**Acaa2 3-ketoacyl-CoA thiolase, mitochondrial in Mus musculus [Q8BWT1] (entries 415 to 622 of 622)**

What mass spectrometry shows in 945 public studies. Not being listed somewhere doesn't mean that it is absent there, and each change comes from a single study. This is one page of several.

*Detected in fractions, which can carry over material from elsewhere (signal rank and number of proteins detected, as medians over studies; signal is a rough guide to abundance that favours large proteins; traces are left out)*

• small intestinal epithelial cells, membranes; #560 of 6400 (1 study)
• embryonic fibroblasts, chromatin gradient fraction 5; #170 of 570 (1 study)
• tail tendon, soluble fraction; #360 of 2600 (1 study)
• retina, membranes; #470 of 4200 (1 study)
• cerebral cortex, synaptosomes; #600 of 6400 (2 studies, 560 to 630)
• bone marrow-derived macrophages, phagosomes; #340 of 2100 (1 study)
• hippocampus, synaptic membranes; #410 of 2900 (1 study)
• RAW264.7 cells, phagosomes; #400 of 2800 (1 study)
• sciatic nerve, myelin; #250 of 1000 (1 study)
• hippocampus, synaptosomes; #560 of 4800 (5 studies, 360 to 1100)
• hippocampus, FACS-sorted mossy fiber synaptosomes; #410 of 2400 (1 study)
• forebrain, integral membranes; #370 of 1900 (1 study)
• synaptosomes; #410 of 2300 (2 studies, 360 to 460)
• prefrontal cortex, synaptic membranes; #470 of 3100 (1 study)
• primary myoblasts, cytoplasm; #530 of 3800 (1 study)
• striatum, synaptic membranes; #490 of 3000 (1 study)
• frontal cortex, synaptosomes; #560 of 3000 (1 study)
• reprogrammed hepatocytes, culture medium; #440 of 1700 (1 study)
• cerebellum, synaptic membranes; #590 of 3000 (1 study)
• striatum, synaptosomes; #950 of 7800 (1 study)
• inferior colliculus, synaptosome-enriched P2 fraction; #780 of 4700 (1 study)
• iKras PDAC cells, OOPS organic phase; #580 of 2600 (1 study)
• hepatic stellate cells, membranes; #730 of 3900 (1 study)
• retina outer nuclear layer, outer nuclear layer; #660 of 3200 (1 study)
• cerebral cortex, synaptic fraction; #480 of 1700 (1 study)
• brain, membranes; #720 of 3700 (4 studies, 270 to 840)
• embryonic stem cells, nuclear extract; #960 of 3800 (1 study)
• cortical neuron soma, soma; #1200 of 5800 (1 study)
• bone marrow, cytoplasm; #1400 of 7300 (1 study)
• brain, synaptic vesicles; #920 of 3100 (1 study)
• spinal cord, insoluble fraction; #1000 of 3800 (1 study)
• hippocampus, cytosol; #1700 of 7800 (1 study)
• stem cells, chromatin; #1300 of 4600 (1 study)
• C2C12 cells, nucleus; #1600 of 5800 (1 study)
• cerebral cortex, cytosol; #2200 of 8200 (1 study)

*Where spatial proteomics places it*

• mitochondrion; cortical neurons, primary neurons, kidney, liver, tibialis anterior muscle, E14TG2a cells, RAW264.7 cells

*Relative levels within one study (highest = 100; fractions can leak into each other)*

• brown adipose tissue mitochondria 100, liver mitochondria 80, heart mitochondria 56, kidney mitochondria 5
• right ventricle 100, left ventricle 91, left atrium 38, right atrium 34
• mesangial cells 100, glomerular endothelial cells 68, podocytes 34
• heart 100, liver 92, kidney 45, skeletal muscle 42, down to cerebellum 24
• liver 100, kidney 33, brain 28
• intestinal smooth muscle 100, intestinal villus 38, intestinal crypt (Paneth cell-enriched) 29
• kidney 100, lung 32, thymus 7, spleen 5
• blastocyst 100, morula 37, 4-cell embryo 33, late 1-cell embryo 33, down to MII oocytes 27
• skeletal muscle 100, muscle-tendon junction 74, tendon 38
• liver 100, kidney 20, brain 10
• heart 100, liver 43, skeletal muscle 14, kidney 10, down to spleen 3
• sciatic nerve 100, dorsal root ganglion 77, paw skin 75, dorsal spinal cord 49
• fractions of 4T1 cells: blebbisomes 100, 2800 g pellet 91, motile vesicles 28, large extracellular vesicles 21, down to small extracellular vesicles 1

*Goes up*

• secreted proteins in concentrated culture supernatant of mouse 9091 pancreatic cancer cells; trametinib plus nintedanib (7 days) vs untreated: 4.1x (n=3)
• primary B cells from mouse lymph nodes, activated in culture; rapamycin vs no rapamycin, both with anti-IgM + anti-CD40 + IL-4: 1.5x (n=3)
• primary B cells from mouse lymph nodes; MYCi361 vs untreated, both activated: 1.7x (n=3)
• biceps femoris muscle of young mice; voluntary wheel running vs sedentary, male mice at ZT4: 1.9x (n=3)
• biceps femoris muscle of young mice; voluntary wheel running vs sedentary, male mice at ZT16: 1.7x (n=3)
• biceps femoris muscle of young mice; voluntary wheel running vs sedentary, female mice at ZT4: 1.9x (n=3)
• biceps femoris muscle of young mice; voluntary wheel running vs sedentary, female mice at ZT16: 2.2x (n=3)
• blastocysts from C57BL/6J female x PWK/PhJ male mice, cultured in vitro from 8-cell embryos vs full-grown oocytes of C57BL/6J female mice; blastocyst vs full-grown oocyte: 6.2x (n=2)
• single pre-implantation mouse embryos; CPT1 inhibitor vs none, both under mTOR inhibitor for 5 days: 1.6x (n=4)
• blood plasma of haptoglobin-knockout mice; 5 days after Trypanosoma brucei brucei infection vs before infection, in haptoglobin-knockout mice: 5.3x (n=4)
• brown adipose tissue of mice; 12 weeks high-fat diet vs chow diet, in wild type: 1.6x (n=4)
• C2C12 mouse myoblast cells; Zbed6 knockout vs wild type: 1.8x
• C2C12 mouse myoblast cell lysates; Igf2 GGCT motif deletion vs wild type: 1.5x
• conditioned serum-free medium of differentiated C2C12 myotubes; AICAR (0.5 mM, 6 h) vs untreated: 1.5x (n=5)
• mouse embryonic fibroblasts and early iPSC colonies during reprogramming with Yamanaka factors; CYLD-deficient vs wild-type, day 3 of reprogramming: 1.9x (n=3)
• mouse embryonic fibroblasts and early iPSC colonies during reprogramming with Yamanaka factors; CYLD-deficient vs wild-type, day 4 of reprogramming: 2x (n=3)
• mouse embryonic fibroblasts and early iPSC colonies during reprogramming with Yamanaka factors; day 3 vs day 0 of reprogramming, CYLD-deficient: 1.5x (n=3)
• cortex of E15.5 mouse embryos; Yamanaka factor induction (i4F-NES) vs control: 1.6x (n=4)
• 46C mouse embryonic stem cells; 2i + LIF medium vs serum + LIF medium: 2.3x (n=2)
• mouse CCE embryonic stem cells; Lsd1 knockout vs wild type: 1.6x (n=4)
• gastrocnemius muscle of adult male mice; COX10 knockout vs wild type: 1.9x (n=3)
• mini-gut organoids grown from mouse Lgr5+ intestinal stem cells in Matrigel; differentiated enterocyte-like state (Wnt inhibition with IWP-2) vs crypt-like state (Wnt stimulation with CHIR99021): 4.6x (n=3)
• mini-gut organoids grown in Matrigel from mouse Lgr5+ intestinal stem cells; differentiated (Wnt inhibition, IWP-2) vs crypt-like (Wnt stimulation, CHIR99021): 4.6x (n=3)
• kidney of C57BL/6J mice; 4 weeks vs 1 week of age: 3.5x (n=10)
• cytoplasmic fraction of livers from 3-month-old C57BL/6 mice; p62 T352A knock-in vs p62 wild type, both with hepatocyte Atg7 knockout: 2.1x
• allograft tumors of mouse melanoma cells grown in C57BL/6 mice; Ndufs4 knockout vs non-targeting control: 1.3x (n=4)
• mouse NIH-3T3 fibroblasts; valinomycin with oleic acid vs valinomycin alone: quantified only in Valinomycin + oleic acid (n=3)
• oocytes isolated from mouse ovaries; postnatal day 10 vs day 5: 3.2x (n=6)
• pancreatic islets of female mice; beta-cell Vps41 knockout vs floxed control: 1.8x (n=3)
• conditioned medium from ex vivo cultured perigonadal adipose tissue of adult male C57BL/6J mice; overfeeding-induced obesity vs ad libitum obesity: 2.2x (n=5)
• quadriceps muscle of young mice; voluntary wheel running vs sedentary, female mice at ZT16: 1.7x (n=3)
• sorted blood reticulocytes of mice; Ube2h conditional knockout (Vav1-Cre) vs wild type: 1.4x (n=3)
• retinas of young adult C57BL/6J mice raised in the dark until P28 then in cyclic light; rd10 retinal degeneration vs wild type: 1.6x (n=6)
• sorted male germ cells from mouse testis; round spermatids vs late diplotene spermatocytes: 3.1x (n=3)
• small intestinal crypts of young mice; dietary restriction vs ad libitum feeding: 1.8x (n=4)
• sorted male germ cells from mouse testis; early diplotene vs late pachytene spermatocytes: 1.5x (n=3)
• subcutaneous white adipose tissue of male C57BL/6J mice; cold (5 °C) vs thermoneutral (30 °C), 3 weeks: 6.5x (n=5)
• testis of 11-month-old male mice; human aromatase overexpression (AROM+) vs wild type: 1.7x (n=3)
• testes of adult mice; Mov10l1 conditional knockout vs littermate control: 1.8x (n=5)
• triceps muscle of mice; exercise training vs sedentary: 1.5x (n=5)
• white adipose tissue of mice; 5% protein vs 20% protein diet, both high-carbohydrate, wild type: 3.9x (n=4)

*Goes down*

• 3T3-L1 adipocytes differentiated in culture; Lactobacillus reuteri lysate vs untreated, day 8 of differentiation: 2x (n=4)
• primary B cells from mouse lymph nodes, activated in culture; LPS + IL-4 stimulation vs naive: 2.6x (n=3)
• primary B cells from mouse lymph nodes; activated vs naive: 2.8x (n=3)
• CD19+ B cells sorted from lymph nodes of adult C57BL/6 mice; LPS and IL-4 (24 h) vs naive: 2.3x (n=3)
• B cells purified from lymph nodes of adult C57BL/6 mice; anti-CD40 (40 h) vs naive: 1.6x (n=3)
• B cells purified from lymph nodes of adult C57BL/6 mice; anti-CD40 + IL-4 (40 h) vs naive: 4.2x (n=3)
• B cells purified from lymph nodes of adult C57BL/6 mice; anti-IgM (40 h) vs naive: 2.4x (n=3)
• B cells purified from lymph nodes of adult C57BL/6 mice; anti-IgM + anti-CD40 (40 h) vs naive: 3.3x (n=3); this study has 2 more such comparisons
• crude mitochondrial fraction from brown adipose tissue of adult mice; cold (6 °C) for 7 days vs thermoneutrality (30 °C): 1.6x (n=3)
• naive CD4 T cells sorted from lymph nodes of mice; Cct8 knockout vs wild type, resting: 1.8x (n=3)
• CD8+ T cells from wild-type mice; CD3/CD28 stimulation for 48 h vs not stimulated, Foxk1 knockout: 3.9x (n=4)
• isolated colonic epithelial cells of mice; Citrobacter rodentium infection (14 days) vs uninfected, in epithelial Dhps-deleted mice: 1.6x (n=3)
• isolated colonic epithelial cells of mice; epithelial Dhps deletion vs floxed control, both infected with Citrobacter rodentium: 1.8x (n=3)
• EpCAM+ colonic epithelial cells sorted from distal colon of C57BL/6 mice; wild-type C. rodentium-attached cells (6 dpi) vs uninfected: 2x (n=3)
• EpCAM+ colonic epithelial cells sorted from distal colon of C57BL/6 mice; CRM12 C. rodentium-attached cells (6 dpi) vs uninfected: 1.7x (n=3)
• in vitro activated cytotoxic T lymphocytes from mouse, maintained in IL-2; Usp30 knockout vs wild type, IL-2 maintained: 3.7x (n=4)
• in vitro activated cytotoxic T lymphocytes from mouse, maintained in IL-2; Usp30 knockout vs wild type, both restimulated with anti-CD3 for 4.5 h: 3.3x (n=4)
• in vitro activated cytotoxic T lymphocytes from mouse, maintained in IL-2; Usp30 knockout vs wild type, both restimulated with anti-CD3 for 4.5 h plus cycloheximide: 3.8x (n=4)
• mouse embryonic stem cells (E14TG2a) differentiated towards epiblast-like cells; 48 h of epiblast-like cell induction vs untreated: 1.9x (n=4)
• mouse embryonic stem cells (E14TG2a) differentiated towards epiblast-like cells; 72 h of epiblast-like cell induction vs untreated: 3x (n=4)
• mouse E14Tg2a embryonic stem cells; serum/LIF steady state vs 2iL ground state: 2.1x (n=3)
• mouse E14Tg2a embryonic stem cells; 2iL to serum/LIF for 7 days vs 2iL: 1.6x (n=3)
• mouse E14Tg2a embryonic stem cells; CHIR99021 only (PD0325901 withdrawn) for 3 days vs 2iL: 2x (n=3)
• mouse CCE embryonic stem cells; wild-type LSD1 rescue vs Lsd1 knockout: 1.5x (n=4)
• mouse CCE embryonic stem cells; catalytic-mutant LSD1 (A540E/K662A) rescue vs Lsd1 knockout: 1.5x (n=4)
• epiblast-like cells differentiated for 48 h from mouse J1 embryonic stem cells vs naive mouse J1 embryonic stem cells cultured in 2i/LIF; epiblast-like cells (48 h differentiation) vs naive embryonic stem cells, both wild type: 2.4x (n=3)
• mouse embryonic stem cell-derived gastruloids; 48 h vs 0 h: 1.7x (n=3)
• mouse embryonic stem cell-derived gastruloids; 72 h vs 0 h: 1.9x (n=3)
• mouse embryonic stem cell-derived gastruloids; 96 h vs 0 h: 1.7x (n=3)
• mouse embryonic stem cell-derived gastruloids; 120 h vs 0 h: 2.3x (n=3)
• hearts of 26-day-old Bud23 fl/fl mice; Bud23 knockout (Mck-Cre) vs Cre-negative littermate control: 1.8x (n=3)
• heart tissue of mice; heterozygous Chchd10 mutant knock-in vs wild type: 2.8x (n=4)
• mitochondria isolated from hearts of adult mice; TAC-induced heart failure vs sham: 1.5x (n=5)
• Percoll-purified mitochondria from hearts of mice; Mterf4 knockout vs control: 2.1x (n=4)
• Percoll-purified mitochondria from hearts of mice; Lrpprc knockout vs control: 1.9x (n=3)
• heart tissue of mice; Barth syndrome model vs wild type, both given solvent: 3.1x (n=3)
• hearts of mice; Rbm20-R636Q homozygous (DCM) vs wild type, both given PBS: 1.6x (n=4)
• left ventricular cardiac tissue of six-month-old mice; desmin knock-out vs wild type: 1.7x (n=5)
• NP-40 soluble fraction of left ventricles of 14-17 week old mice; Rbm20 P635L knock-in vs wild type: 1.5x (n=6)
• NP-40 soluble fraction of left ventricles of 14-17 week old mice; Rbm20 R636Q knock-in vs wild type: 1.4x (n=6)
• immortalized adult-derived mouse microglial (IMG) cells; LPS (24 h) vs untreated, in Kdm5b knockout cells: 1.7x (n=3)
• immortalized bone-marrow-derived macrophages from mice; Pam3CSK4 (100 ng/mL, 6 h) vs untreated: 2.6x (n=3)
• immortalized bone-marrow-derived macrophages from mice; extracellular Kdo2-lipid A (1 ng/mL, 24 h) vs untreated: 2.1x (n=3)
• immortalized bone-marrow-derived macrophages from mice; transfected Kdo2-lipid A (1 ng/mL, 24 h) vs untreated: 1.8x (n=3)
• immortalized bone-marrow-derived macrophages from mice; Pam3CSK4 priming then transfected Kdo2-lipid A vs untreated: 2.5x (n=3)
• immortalized bone-marrow-derived macrophages from mice; Pam3CSK4 priming then transfected lipid IVa vs untreated: 4.7x (n=3)
• immortalized mouse macrophages (wild type); LPS (6 h) vs untreated: 1.5x (n=3)
• immortalized mouse macrophages (wild type); LPS (24 h) vs untreated: 2x (n=3)
• immortalized mouse macrophages with CRISPR MARCKS knockout; LPS (24 h) vs untreated, in MARCKS knockout cells: 1.9x (n=3)
• intestinal epithelial cells isolated from the colon of mice; wild-type Citrobacter rodentium infection vs uninfected: 1.6x (n=2)
• kidney of adult mice; unilateral ureteral obstruction vs sham operation: 3x (n=5)
• kidney of mice with hepatocyte-specific Uox deletion and control mice; liver-specific Uox knockout vs control: 1.8x (n=6)
• liver of BALB/c nude mice; SEKI melanoma xenograft cachexia vs tumour-free controls, females: 1.3x (n=2)
• liver of BALB/c nude mice; SEKI melanoma xenograft cachexia vs tumour-free controls, males: 1.3x (n=2)
• decellularized and ECM-enriched liver of C57BL/6 mice; MC38 liver metastases vs intact liver: 2.9x (n=4)
• liver of LAP-tTA/tetO-MYC mice; MYC-driven hepatocellular carcinoma (MYC on) vs normal liver (MYC off): 31x (n=9)
• livers of adult female mice after 24 h fasting; hepatocyte Tsc1 knockout vs wild type: 1.5x (n=4)
• livers of adult female mice after 24 h fasting; hepatocyte Tsc1 knockout with RagA GTP vs wild type: 2.1x (n=4)
• cytoplasmic fraction of livers from 3-month-old C57BL/6 mice; hepatocyte-specific Atg7 knockout vs control: 2.5x
• cytoplasmic fraction of livers from 3-month-old C57BL/6 mice; hepatocyte Atg7 knockout with p62 S351A vs control: 1.7x
• lung tissue of mice; bleomycin-induced fibrosis at day 28 vs healthy day 0: 1.6x (n=4)
• cultured primary mouse mast cells; IgE and IL-33 vs untreated: 1.5x (n=4)
• cultured primary mouse mast cells; IL-4 and IL-33 vs untreated: 1.7x (n=4)
• cultured primary mouse mast cells; IgE, IL-4 and IL-33 vs untreated: 1.7x (n=4)
• mouse MH22a hepatoma cells; tirapazamine-resistant subline (kept in 5 µM tirapazamine) vs parental line: 1.4x (n=3)
• mouse prostate cancer MPC3 cells; RNF185 shRNA knockdown vs empty pLKO vector control: 1.6x (n=3)
• naive CD4+ T cells purified from spleens of mice; 24 h activation with anti-CD3/CD28 vs resting, young mice: 2.3x (n=3)
• mouse NIH-3T3 fibroblasts; valinomycin vs vehicle: quantified only in DMSO control (n=3)
• right ventricle of mice; Pkp2 conditional knockout vs control: 1.8x (n=5)
• right ventricle of adult mice; chronic hypoxia vs standard chow diet (normoxia): 1.5x (n=4)
• laser-microdissected type I fibers of soleus and tibialis anterior muscle from mice; homozygous R349P desmin knock-in vs wild type, type I fibers: 3.4x (n=3)
• laser-microdissected type IIa fibers of soleus and tibialis anterior muscle from mice; homozygous R349P desmin knock-in vs wild type, type IIa fibers: 2.6x (n=3)
• flow-sorted splenic CD4+ T cells from Plasmodium chabaudi-infected mice at day 6 of infection; activated (CD11a-positive) vs control (CD11a-negative) CD4+ T cells, in wild-type mice: 4.3x (n=3)
• flow-sorted splenic CD4+ T cells from Plasmodium chabaudi-infected mice at day 6 of infection; activated (CD11a-positive) vs control (CD11a-negative) CD4+ T cells, in P2rx7 knockout mice: 5.3x (n=3)

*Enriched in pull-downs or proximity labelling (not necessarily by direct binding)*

• APEX2 proximity-labelling streptavidin pull-downs from mouse C2C12 myoblasts; Twinkle-APEX2 vs empty vector: 18x (n=3)
• APEX2 proximity-labelling streptavidin pull-downs from mouse C2C12 myoblasts; Twinkle-K320E-APEX2 vs empty vector: 29x (n=3)
• BiCAP GFP-trap pull-downs of FAM134B1-Venus fragment complexes from C2C12 myotubes; FAM134B1/FAM134B2 complex pull-down vs uninduced control: 2.1x (n=4)
• anti-FLAG pull-downs from Atg7 knockout mouse embryonic fibroblasts; ATG7(2) pull-down vs empty vector pull-down: 6.8x (n=3)
• antibody-guided proximity-labeling pull-downs from mouse RAW264.7 macrophage cells; SSBP1 antibody vs PABPC1 antibody: 3.4x (n=3)

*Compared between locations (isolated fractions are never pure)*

• Mus musculus 4T1 cells; big EVs vs small EVs: quantified only in big EVs (n=3)
• extracellular vesicles from mouse 4T1 breast cancer cells; MoVes vs small EVs: 21x higher (n=3)
• Mus musculus brain; pericentric heterochromatin vs whole nuclei, brain: quantified only in brain nuclei (n=3)
• Mus musculus; brain capillary fraction vs whole brain lysate: 4.1x higher (n=4)
• Mus musculus; isolated brain endothelial cells vs full brain tissue: 5.2x higher (n=4)
• Mus musculus; GFP-positive interneurons vs GFP-negative cells, both from sham mice: 2.1x lower (n=6)
• Mus musculus; GFP-positive interneurons vs GFP-negative cells, both sham: 8.9x lower (n=6)
• Mus musculus; distal vs proximal colon epithelium: 1.5x lower (n=4)
• Mus musculus; dorsal spinal cord vs dorsal root ganglia: 1.5x lower (n=6)
• FACS-sorted cells from mouse embryonic stem cell-derived gastruloids; RFP-positive vs reporter-negative cells: 1.6x higher (n=3)
• Mus musculus mitochondria; heart vs brown adipose tissue: 1.5x lower (n=5)
• Mus musculus mitochondria; heart vs skeletal muscle mitochondria, fed: 2.7x higher (n=5)
• Mus musculus; heart vs skeletal muscle: 2.3x higher (n=4)
• laser-capture microdissected regions of mouse small intestine; crypt region (Paneth cell-enriched) vs smooth muscle: 3.3x lower (n=3)
• Mus musculus mitochondria; kidney vs liver: 16x lower (n=5)
• Mus musculus; kidney vs brain: 2.1x higher (n=2)
• Mus musculus nuclear extract; kidney vs liver, ZT4: 4.8x lower (n=3)
• Mus musculus nuclear extract; kidney vs liver, ZT7: 3.4x lower (n=3)
• Mus musculus nuclear extract; kidney vs liver, ZT10: 4.8x lower (n=3)
• Mus musculus; abscess vs cortex, 4 days post infection: 3.4x lower (n=3)
• heart tissue of mice; left atrium vs left ventricle: 2.4x lower (n=3)
• Mus musculus; Lgr5-high cells vs Lgr5-low cells: 1.7x lower (n=12)
• Mus musculus; liver vs kidney: 2x higher (n=4)
• Mus musculus; liver vs brain: 3.6x higher (n=2)
• Mus musculus liver; pericentric heterochromatin vs whole nuclei, liver: 51x lower (n=3)
• Mus musculus; liver vs brain: 10x higher (n=2)
• Mus musculus; lung vs kidney: 3.5x lower (n=3)
• Mus musculus nuclear extract; lung vs liver, ZT7: 9.3x lower (n=3)
• Mus musculus nuclear extract; lung vs liver, ZT10: 17x lower (n=3)
• Mus musculus; sorted mast cells vs total peritoneal exudate cells: 2.8x lower (n=6)
• Mus musculus; podocytes vs endothelial cells: 2x lower (n=5)
• Mus musculus; outer nuclear layer vs photoreceptor segments, in control mice: 1.8x higher (n=6)
• heart tissue of mice; right atrium vs right ventricle: 2.9x lower (n=3)
• Mus musculus T-cell blasts; TIS vs parental cell lysate: 6.1x lower (n=3)
• Mus musculus T-cell blasts; exosomes vs parental cell lysate: 15x lower (n=3)
• Mus musculus T-cell blasts; CD8+ vs CD4+ T-cell blast lysate: 1.7x lower (n=3)
• soleus muscle of mice, dissected into parts; tendon vs central muscle: 2.7x lower (n=4)
• soleus muscle of mice, dissected into parts; tendon vs muscle-tendon junction: 2x lower (n=4)

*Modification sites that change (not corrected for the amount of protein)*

• K214 lactylation (Q8BWT1): cortex of mice; controlled cortical impact vs sham: 1.5x higher (n=5)